SAUSA300_0012, Putative homoserine O-acetyltransferase in Staphylococcus aureus

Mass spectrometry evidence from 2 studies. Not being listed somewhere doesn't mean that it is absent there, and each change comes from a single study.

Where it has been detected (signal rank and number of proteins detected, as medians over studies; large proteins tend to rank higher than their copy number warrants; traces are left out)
cultured cells  rank 1200 of 1900 (1 study)

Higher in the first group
6 h vs 3 h of growth — cells of Staphylococcus aureus USA300 LAC grown in TSB — 1.6x (n=4)
16 h vs 3 h of growth — cells of Staphylococcus aureus USA300 LAC grown in TSB — 1.9x (n=4)

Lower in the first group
growth in milk vs growth on bovine serum — Staphylococcus aureus JE2 (MRSA) cultures grown on agar — 4.1x (n=5)